Title: Nucleoside phosphorylase domain-containing protein (LOC100800253) in Glycine max

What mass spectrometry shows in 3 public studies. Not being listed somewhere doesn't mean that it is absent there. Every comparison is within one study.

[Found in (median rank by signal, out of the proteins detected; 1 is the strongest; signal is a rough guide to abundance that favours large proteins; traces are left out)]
- leaf: no. 2100 of 7200 (1 study)
- root: no. 2900 of 5500 (1 study)
- seed: no. 2400 of 3500 (1 study)